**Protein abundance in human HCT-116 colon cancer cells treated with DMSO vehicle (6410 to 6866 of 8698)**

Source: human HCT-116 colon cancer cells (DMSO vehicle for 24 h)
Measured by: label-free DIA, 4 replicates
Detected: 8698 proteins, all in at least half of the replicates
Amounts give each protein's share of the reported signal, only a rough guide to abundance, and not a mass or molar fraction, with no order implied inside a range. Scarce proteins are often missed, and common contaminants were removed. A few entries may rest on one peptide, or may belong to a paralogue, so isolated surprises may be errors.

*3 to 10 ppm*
gene	protein_name
ABCA2	ATP-binding cassette sub-family A member 2
ABCC2	ATP-binding cassette sub-family C member 2
ABHD17B	Alpha/beta hydrolase domain-containing protein 17B
ABL1	Tyrosine-protein kinase ABL1
ACP6	Lysophosphatidic acid phosphatase type 6
ACSM3	Acyl-coenzyme A synthetase ACSM3, mitochondrial
ADGB	Androglobin
ADGRG6	Adhesion G-protein coupled receptor G6
AGTPBP1	Cytosolic carboxypeptidase 1
AKIRIN2	Akirin-2
ALG14	UDP-N-acetylglucosamine transferase subunit ALG14
ALG6	Dolichyl pyrophosphate Man9GlcNAc2 alpha-1,3-glucosyltransferase
ALKBH7	Alpha-ketoglutarate-dependent dioxygenase alkB homolog 7, mitochondrial
ALS2	Alsin
AMMECR1	Nuclear protein AMMECR1
ANKRD10	Ankyrin repeat domain-containing protein 10
ANKRD11	Ankyrin repeat domain-containing protein 11
ANKRD13A	Ankyrin repeat domain-containing protein 13A
AP4B1	AP-4 complex subunit beta-1
AP5B1	AP-5 complex subunit beta-1
AP5M1	AP-5 complex subunit mu-1
APBA3	Amyloid-beta A4 precursor protein-binding family A member 3
APC	Adenomatous polyposis coli protein
APEX2	DNA-(apurinic or apyrimidinic site) endonuclease 2
ARHGAP22	Rho GTPase-activating protein 22
ARHGEF10L	Rho guanine nucleotide exchange factor 10-like protein
ARHGEF35/ARHGEF5	Rho guanine nucleotide exchange factor 35
ARID5B	AT-rich interactive domain-containing protein 5B
ARL5A	ADP-ribosylation factor-like protein 5A
ARLN	Sarcoplasmic/endoplasmic reticulum calcium ATPase regulator ARLN
ARNT	Aryl hydrocarbon receptor nuclear translocator
ARSA	Arylsulfatase A
ARSK	Arylsulfatase K
ASAP3	Arf-GAP with SH3 domain, ANK repeat and PH domain-containing protein 3
ASB1	Ankyrin repeat and SOCS box protein 1
ASB3	Ankyrin repeat and SOCS box protein 3
ATF2	Cyclic AMP-dependent transcription factor ATF-2
ATM	Serine-protein kinase ATM
ATP6V0A2	V-type proton ATPase 116 kDa subunit a 2
ATXN1L	Ataxin-1-like
BAHD1	Bromo adjacent homology domain-containing 1 protein
BAK1	Bcl-2 homologous antagonist/killer
BAP1	Ubiquitin carboxyl-terminal hydrolase BAP1
BCAR3	Breast cancer anti-estrogen resistance protein 3
BCDIN3D	RNA 5'-monophosphate methyltransferase
BCL2L2	Bcl-2-like protein 2
BICD1	Protein bicaudal D homolog 1
BIRC2	Baculoviral IAP repeat-containing protein 2
BLOC1S5	Biogenesis of lysosome-related organelles complex 1 subunit 5
BLTP3B	Bridge-like lipid transfer protein family member 3B
BMAL1	Basic helix-loop-helix ARNT-like protein 1
BOD1	Biorientation of chromosomes in cell division protein 1
BORA	Protein aurora borealis
BRF1	Transcription factor IIIB 90 kDa subunit
BTBD10	BTB/POZ domain-containing protein 10
C3orf33	Protein C3orf33
C4orf33	UPF0462 protein C4orf33
C6orf132	Uncharacterized protein C6orf132
C7orf25	UPF0415 protein C7orf25
CABIN1	Calcineurin-binding protein cabin-1
CARD19	Caspase recruitment domain-containing protein 19
CASP9	Caspase-9
CCDC186	Coiled-coil domain-containing protein 186
CCDC32	Coiled-coil domain-containing protein 32
CCDC85B	Coiled-coil domain-containing protein 85B
CCNDBP1	Cyclin-D1-binding protein 1
CDC25B	M-phase inducer phosphatase 2
CDC42EP2	Cdc42 effector protein 2
CDK18	Cyclin-dependent kinase 18
CDR2L	Cerebellar degeneration-related protein 2-like
CENPX	Centromere protein X
CEP135	Centrosomal protein of 135 kDa
CEP41	Centrosomal protein of 41 kDa
CEP68	Centrosomal protein of 68 kDa
CEP76	Centrosomal protein of 76 kDa
CHMP1B	Charged multivesicular body protein 1b
CHMP2B	Charged multivesicular body protein 2b
CIR1	Corepressor interacting with RBPJ 1
CLEC16A	Protein CLEC16A
CLK2	Dual specificity protein kinase CLK2
CNK3/IPCEF1	CNK3/IPCEF1 fusion protein
CNKSR1	Connector enhancer of kinase suppressor of ras 1
COA1	Cytochrome c oxidase assembly factor 1 homolog
CORO2A	Coronin-2A
CPNE8	Copine-8
CTDSP1	Carboxy-terminal domain RNA polymerase II polypeptide A small phosphatase 1
CTDSPL/CTDSP1	CTD small phosphatase-like protein
CTSV	Cathepsin L2
CUL7	Cullin-7
CYB5D2	Neuferricin
CYLD	Ubiquitin carboxyl-terminal hydrolase CYLD
CYREN	Cell cycle regulator of non-homologous end joining
DAGLB	Diacylglycerol lipase-beta
DCAF15	DDB1- and CUL4-associated factor 15
DDX3Y	ATP-dependent RNA helicase DDX3Y
DEPDC1B	DEP domain-containing protein 1B
DEPDC5	GATOR1 complex protein DEPDC5
DESI2	Deubiquitinase DESI2
DGAT1	Diacylglycerol O-acyltransferase 1
DGKQ	Diacylglycerol kinase theta
DHDDS	Dehydrodolichyl diphosphate synthase complex subunit DHDDS
DMXL1	DmX-like protein 1
DNAAF2	Protein kintoun
DNAJB5	DnaJ homolog subfamily B member 5
DNAJC16	DnaJ homolog subfamily C member 16
DPH3	Diphthamide biosynthesis protein 3
DPP8	Dipeptidyl peptidase 8
DUSP4	Dual specificity protein phosphatase 4
EIF2AK3	Eukaryotic translation initiation factor 2-alpha kinase 3
ELF3	ETS-related transcription factor Elf-3
ELL3	RNA polymerase II elongation factor ELL3
ENPP1	Ectonucleotide pyrophosphatase/phosphodiesterase family member 1
ENTPD7/ENTPD4	Ectonucleoside triphosphate diphosphohydrolase 7
ENTR1	Endosome-associated-trafficking regulator 1
EPAS1	Endothelial PAS domain-containing protein 1
EPN3/EPN1	Epsin-3
ERCC5	DNA excision repair protein ERCC-5
ERG28	Ergosterol biosynthetic protein 28 homolog
ERICH1	Glutamate-rich protein 1
ESCO2	N-acetyltransferase ESCO2
F8A1	40-kDa huntingtin-associated protein
FAAH	Fatty-acid amide hydrolase 1
FAM111A	Serine protease FAM111A
FAM118A	Protein FAM118A
FAM171A1	Protein FAM171A1
FAM171A2	Protein FAM171A2
FAM204A	Protein FAM204A
FAM234A	Protein FAM234A
FAM32A	Protein FAM32A
FAM86B2/FAM86B1	Putative protein N-methyltransferase FAM86B2
FAM98C	Protein FAM98C
FANCB	Fanconi anemia group B protein
FAR2	Fatty acyl-CoA reductase 2
FBH1	F-box DNA helicase 1
FBXL16	F-box/LRR-repeat protein 16
FCHO1	F-BAR domain only protein 1
FCHO2	F-BAR domain only protein 2
FCHSD1	F-BAR and double SH3 domains protein 1
FCSK	L-fucose kinase
FDX2	Ferredoxin-2, mitochondrial
FEM1C/FEM1A	Protein fem-1 homolog C
FGFR4/FGFR3	Fibroblast growth factor receptor 4
FKBP14	Peptidyl-prolyl cis-trans isomerase FKBP14
FLVCR1	Choline/ethanolamine transporter FLVCR1
FOXO1	Forkhead box protein O1
FOXO3	Forkhead box protein O3
FURIN	Furin
FYTTD1	UAP56-interacting factor
GALNS	N-acetylgalactosamine-6-sulfatase
GALNT6	Polypeptide N-acetylgalactosaminyltransferase 6
GAS2L3	GAS2-like protein 3
GCH1	GTP cyclohydrolase 1
GEMIN2	Gem-associated protein 2
GGCX	Vitamin K-dependent gamma-carboxylase
GGT3P/GGT1	Putative glutathione hydrolase 3 proenzyme
GLT8D1	Glycosyltransferase 8 domain-containing protein 1
GNG7	Guanine nucleotide-binding protein G(I)/G(S)/G(O) subunit gamma-7
GON4L/YY1AP1	GON-4-like protein
GPATCH1	G patch domain-containing protein 1
GPSM1	G-protein-signaling modulator 1
GRTP1	Growth hormone-regulated TBC protein 1
HABP4	Intracellular hyaluronan-binding protein 4
HDDC3	Guanosine-3',5'-bis(diphosphate) 3'-pyrophosphohydrolase MESH1
HECA	Headcase protein homolog
HELB	DNA helicase B
HOMEZ	Homeobox and leucine zipper protein Homez
HOOK3	Protein Hook homolog 3
HOXB8/HOXC8	Homeobox protein Hox-B8
HPCAL4	Hippocalcin-like protein 4
HSF2	Heat shock factor protein 2
HSP90AA2P	Heat shock protein HSP 90-alpha A2
HSPB8	Heat shock protein beta-8
HYI	Putative hydroxypyruvate isomerase
IFI30	Gamma-interferon-inducible lysosomal thiol reductase
IL10RB	Interleukin-10 receptor subunit beta
ING1	Inhibitor of growth protein 1
INPP4A	Inositol polyphosphate-4-phosphatase type I A
JMJD8	JmjC domain-containing protein 8
JMY	Junction-mediating and -regulatory protein
JRKL	Jerky protein homolog-like
KANSL1	KAT8 regulatory NSL complex subunit 1
KANSL2	KAT8 regulatory NSL complex subunit 2
KANSL3	KAT8 regulatory NSL complex subunit 3
KAT14	Cysteine-rich protein 2-binding protein
KAT5	Histone acetyltransferase KAT5
KBTBD2	Kelch repeat and BTB domain-containing protein 2
KCTD2	BTB/POZ domain-containing protein KCTD2
KDM5A	Lysine-specific demethylase 5A
KDM5C	Lysine-specific demethylase 5C
KHNYN	Protein KHNYN
KLF3	Krueppel-like factor 3
KLF4	Krueppel-like factor 4
KLHL12	Kelch-like protein 12
KLHL8	Kelch-like protein 8
KLK6	Kallikrein-6
KXD1	KxDL motif-containing protein 1
LCN2	Neutrophil gelatinase-associated lipocalin
LDB1	LIM domain-binding protein 1
LETMD1	LETM1 domain-containing protein 1
LIN52	Protein lin-52 homolog
LIN54	Protein lin-54 homolog
LIN9	Protein lin-9 homolog
LMBR1	Limb region 1 protein homolog
LMO7	LIM domain only protein 7
LRP5	Low-density lipoprotein receptor-related protein 5
LRP8	Low-density lipoprotein receptor-related protein 8
LTBP4	Latent-transforming growth factor beta-binding protein 4
LTO1	Protein LTO1 homolog
LYRM1	LYR motif-containing protein 1
LYSMD3	LysM and putative peptidoglycan-binding domain-containing protein 3
LZTS1	Leucine zipper putative tumor suppressor 1
M1AP	Meiosis 1 arrest protein
MAGEA3	Melanoma-associated antigen 3
MAN2A2/MAN2A1	Alpha-mannosidase 2x
MANEA	Glycoprotein endo-alpha-1,2-mannosidase
MAP1A	Microtubule-associated protein 1A
MAP1B	Microtubule-associated protein 1B
MARCHF6	E3 ubiquitin-protein ligase MARCHF6
MARVELD3	MARVEL domain-containing protein 3
MBD1	Methyl-CpG-binding domain protein 1
MBIP	MAP3K12-binding inhibitory protein 1
MBOAT2	Membrane-bound glycerophospholipid O-acyltransferase 2
MCEE	Methylmalonyl-CoA epimerase, mitochondrial
MDM2	E3 ubiquitin-protein ligase Mdm2
MED26	Mediator of RNA polymerase II transcription subunit 26
MED9	Mediator of RNA polymerase II transcription subunit 9
MEF2A/MEF2C/MEF2D	Myocyte-specific enhancer factor 2A
METAP1D	Methionine aminopeptidase 1D, mitochondrial
MFAP3	Microfibril-associated glycoprotein 3
MFGE8	Lactadherin
MFSD10	Major facilitator superfamily domain-containing protein 10
MIB1	E3 ubiquitin-protein ligase MIB1
MLKL	Mixed lineage kinase domain-like protein
MLX	Max-like protein X
MLXIPL	Carbohydrate-responsive element-binding protein
MLYCD	Malonyl-CoA decarboxylase, mitochondrial
MON1A	Vacuolar fusion protein MON1 homolog A
MSL2	E3 ubiquitin-protein ligase MSL2
MSRB2	Methionine-R-sulfoxide reductase B2, mitochondrial
MTRES1	Mitochondrial transcription rescue factor 1
MYC	Myc proto-oncogene protein
MYORG	Myogenesis-regulating glycosidase
NADSYN1	Glutamine-dependent NAD(+) synthetase
NAP1L5	Nucleosome assembly protein 1-like 5
NDEL1/NDE1	Nuclear distribution protein nudE-like 1
NEK4	Serine/threonine-protein kinase Nek4
NES	Nestin
NFATC2	Nuclear factor of activated T-cells, cytoplasmic 2
NFIX	Nuclear factor 1 X-type
NLGN2	Neuroligin-2
NLRC4	NLR family CARD domain-containing protein 4
NPAT	Protein NPAT
NPW	Neuropeptide W
NRM	Nurim
NUP42	Nucleoporin NUP42
NUS1	Dehydrodolichyl diphosphate synthase complex subunit NUS1
OFD1	Centriole and centriolar satellite protein OFD1
OGDHL	2-oxoglutarate dehydrogenase-like, mitochondrial
ONECUT3	One cut domain family member 3
OPA3	Optic atrophy 3 protein
OPTC	Opticin
ORAI1	Calcium release-activated calcium channel protein 1
OTULINL	Inactive ubiquitin thioesterase OTULINL
PACS2	Phosphofurin acidic cluster sorting protein 2
PANX1	Pannexin-1
PARP9	Protein mono-ADP-ribosyltransferase PARP9
PAXIP1	PAX-interacting protein 1
PCDH1	Protocadherin-1
PCMTD2	Protein-L-isoaspartate O-methyltransferase domain-containing protein 2
PDSS2	All trans-polyprenyl-diphosphate synthase PDSS2
PECR	Peroxisomal trans-2-enoyl-CoA reductase
PER1	Period circadian protein homolog 1
PGAP4	GPI-N-acetylgalactosamine transferase PGAP4
PGPEP1	Pyroglutamyl-peptidase 1
PHF1	PHD finger protein 1
PHKA1	Phosphorylase b kinase regulatory subunit alpha, skeletal muscle isoform
PICK1	PRKCA-binding protein
PIGG	GPI ethanolamine phosphate transferase 2, catalytic subunit
PIGO	GPI ethanolamine phosphate transferase 3, catalytic subunit
PIK3AP1	Phosphoinositide 3-kinase adapter protein 1
PIMREG	Protein PIMREG
PITPNM1	Membrane-associated phosphatidylinositol transfer protein 1
PKNOX1	Homeobox protein PKNOX1
PLCD1	1-phosphatidylinositol 4,5-bisphosphate phosphodiesterase delta-1
PLEKHM2	Pleckstrin homology domain-containing family M member 2
PLEKHO2	Pleckstrin homology domain-containing family O member 2
PLXNA1	Plexin-A1
POC1A	POC1 centriolar protein homolog A
POC5	Centrosomal protein POC5
POLD4	DNA polymerase delta subunit 4
POLI	DNA polymerase iota
POLL	DNA polymerase lambda
POLR3H	DNA-directed RNA polymerase III subunit RPC8
PPM1H	Protein phosphatase 1H
PPP1R14C	Protein phosphatase 1 regulatory subunit 14C
PPP1R9A	Neurabin-1
PPP2R2D	Serine/threonine-protein phosphatase 2A 55 kDa regulatory subunit B delta isoform
PPT2	Lysosomal thioesterase PPT2
PRAME	Melanoma antigen preferentially expressed in tumors
PRELID1	PRELI domain-containing protein 1, mitochondrial
PRR12	Proline-rich protein 12
PRR14	Proline-rich protein 14
PRR14L	Protein PRR14L
PRR3	Proline-rich protein 3
PSRC1	Proline/serine-rich coiled-coil protein 1
PTEN	Phosphatidylinositol 3,4,5-trisphosphate 3-phosphatase and dual-specificity protein phosphatase PTEN
PTPRS	Receptor-type tyrosine-protein phosphatase S
PXK	PX domain-containing protein kinase-like protein
PYGM	Glycogen phosphorylase, muscle form
QSOX1	Sulfhydryl oxidase 1
RAB43	Ras-related protein Rab-43
RAB5IF	GEL complex subunit OPTI
RABEP2	Rab GTPase-binding effector protein 2
RAD54L2	Helicase ARIP4
RARG	Retinoic acid receptor gamma
RBMXL1	RNA binding motif protein, X-linked-like-1
RBSN	Rabenosyn-5
RCBTB1	RCC1 and BTB domain-containing protein 1
REEP3	Receptor expression-enhancing protein 3
REXO1	RNA exonuclease 1 homolog
RGP1	RAB6A-GEF complex partner protein 2
RHBDF2	Inactive rhomboid protein 2
RIN3	Ras and Rab interactor 3
RIPK4	Receptor-interacting serine/threonine-protein kinase 4
RMI1	RecQ-mediated genome instability protein 1
RNF115	E3 ubiquitin-protein ligase RNF115
RNF139	E3 ubiquitin-protein ligase RNF139
RPAIN	RPA-interacting protein
RPGR	X-linked retinitis pigmentosa GTPase regulator
RPL26L1	Ribosomal protein uL24-like
RPL3L	Ribosomal protein uL3-like
RPS6KC1	Ribosomal protein S6 kinase delta-1
RUNX3	Runt-related transcription factor 3
SAMD4A	Protein Smaug homolog 1
SBF2	Myotubularin-related protein 13
SCARA3	Scavenger receptor class A member 3
SCYL3	Protein-associating with the carboxyl-terminal domain of ezrin
SECISBP2L	Selenocysteine insertion sequence-binding protein 2-like
SEL1L3	Protein sel-1 homolog 3
SEMA4B	Semaphorin-4B
SEMA4G	Semaphorin-4G
SENP1	Sentrin-specific protease 1
SENP6	Sentrin-specific protease 6
SERINC1	Serine incorporator 1
SESN2	Sestrin-2
SETMAR	Histone-lysine N-methyltransferase SETMAR
SGO2	Shugoshin 2
SH3BGRL2	SH3 domain-binding glutamic acid-rich-like protein 2
SH3BP2	SH3 domain-binding protein 2
SHROOM1	Protein Shroom1
SIN3B	Paired amphipathic helix protein Sin3b
SIRT7	NAD-dependent protein deacetylase sirtuin-7
SIVA1	Apoptosis regulatory protein Siva
SLC11A2	Natural resistance-associated macrophage protein 2
SLC15A4	Solute carrier family 15 member 4
SLC18B1	MFS-type transporter SLC18B1
SLC23A2	Solute carrier family 23 member 2
SLC25A33	Solute carrier family 25 member 33
SLC30A5	Proton-coupled zinc antiporter SLC30A5
SLC30A6	Zinc transporter 6
SLC39A11	Zinc transporter ZIP11
SLC39A3	Zinc transporter ZIP3
SLC7A6	Y+L amino acid transporter 2
SMIM8	Small integral membrane protein 8
SNAPC4	snRNA-activating protein complex subunit 4
SNRK	SNF-related serine/threonine-protein kinase
SNRNP48	U11/U12 small nuclear ribonucleoprotein 48 kDa protein
SNTB1	Beta-1-syntrophin
SNX29	Sorting nexin-29
SNX33	Sorting nexin-33
SOAT1	Sterol O-acyltransferase 1
SPATA33	Spermatogenesis-associated protein 33
SPNS1	Protein spinster homolog 1
SSBP4	Single-stranded DNA-binding protein 4
ST6GALNAC4	Alpha-N-acetyl-neuraminyl-2,3-beta-galactosyl-1,3-N-acetyl-galactosaminide alpha-2,6-sialyltransferase
STK17A	Serine/threonine-protein kinase 17A
SUPT20H	Transcription factor SPT20 homolog
SVIP	Small VCP/p97-interacting protein
SWSAP1	ATPase SWSAP1
SYNE4	Nesprin-4
SYNGR3	Synaptogyrin-3
SYNJ1	Synaptojanin-1
SYNJ2	Synaptojanin-2
TANK	TRAF family member-associated NF-kappa-B activator
TASP1	Threonine aspartase 1
TBC1D20	TBC1 domain family member 20
TBC1D22B	TBC1 domain family member 22B
TBC1D8/TBC1D8B	TBC1 domain family member 8
TCP11L1	T-complex protein 11-like protein 1
TDRD7	Tudor domain-containing protein 7
TECPR2	Tectonin beta-propeller repeat-containing protein 2
TENT4A	Terminal nucleotidyltransferase 4A
TGFBR1	TGF-beta receptor type-1
TGFBRAP1	Transforming growth factor-beta receptor-associated protein 1
TIMM17B	Mitochondrial import inner membrane translocase subunit Tim17-B
TMEM132A	Transmembrane protein 132A
TMEM39A	Transmembrane protein 39A
TMEM41A	Transmembrane protein 41A
TNFAIP2	Tumor necrosis factor alpha-induced protein 2
TNFAIP8L1	Tumor necrosis factor alpha-induced protein 8-like protein 1
TNIK	TRAF2 and NCK-interacting protein kinase
TOMM40L	Mitochondrial import receptor subunit TOM40B
TPGS1	Tubulin polyglutamylase complex subunit 1
TRAF3	TNF receptor-associated factor 3
TRAF7	E3 ubiquitin-protein ligase TRAF7
TRAM2	Translocating chain-associated membrane protein 2
TRIM13	E3 ubiquitin-protein ligase TRIM13
TRIM16	Tripartite motif-containing protein 16
TRIM44	Tripartite motif-containing protein 44
TRIM59	Tripartite motif-containing protein 59
TRPT1	tRNA 2'-phosphotransferase 1
TSPAN15	Tetraspanin-15
TSPYL2	Testis-specific Y-encoded-like protein 2
TTC21B	Tetratricopeptide repeat protein 21B
TXNL4B	Thioredoxin-like protein 4B
TYW3	tRNA wybutosine-synthesizing protein 3 homolog
UBE2F	NEDD8-conjugating enzyme UBE2F
UBE2L6	Ubiquitin/ISG15-conjugating enzyme E2 L6
ULK3	Serine/threonine-protein kinase ULK3
UNC13B	Protein unc-13 homolog B
USP1	Ubiquitin carboxyl-terminal hydrolase 1
USP25	Ubiquitin carboxyl-terminal hydrolase 25
USP46	Ubiquitin carboxyl-terminal hydrolase 46
UXS1	UDP-glucuronic acid decarboxylase 1
VPS13A	Intermembrane lipid transfer protein VPS13A
VPS37C	Vacuolar protein sorting-associated protein 37C
VPS8	Vacuolar protein sorting-associated protein 8 homolog
VSIR	V-type immunoglobulin domain-containing suppressor of T-cell activation
WARS2	Tryptophan--tRNA ligase, mitochondrial
WASHC2C	WASH complex subunit 2C
WDR47	WD repeat-containing protein 47
WDR62	WD repeat-containing protein 62
WWC1	Protein KIBRA
YDJC	Carbohydrate deacetylase
YY1AP1	YY1-associated protein 1
ZBTB1	Zinc finger and BTB domain-containing protein 1
ZBTB2	Zinc finger and BTB domain-containing protein 2
ZCCHC2	Zinc finger CCHC domain-containing protein 2
ZDHHC18	Palmitoyltransferase ZDHHC18
ZDHHC20	Palmitoyltransferase ZDHHC20
ZER1	Protein zer-1 homolog
ZMAT2	Zinc finger matrin-type protein 2
ZNF142	Zinc finger protein 142
ZNF146	Zinc finger protein OZF
ZNF205	Transcriptional repressor RHIT
ZNF324	Zinc finger protein 324A
ZNF330	Zinc finger protein 330
ZNF385B	Zinc finger protein 385B
ZNF507	Zinc finger protein 507
ZNF516	Zinc finger protein 516
ZNF562	Zinc finger protein 562
ZNF644	Zinc finger protein 644
ZNF687	Zinc finger protein 687
ZNF691	Zinc finger protein 691
ZNF804B/GPATCH8	Zinc finger protein 804B
ZNF865	Zinc finger protein 865
ZZZ3	ZZ-type zinc finger-containing protein 3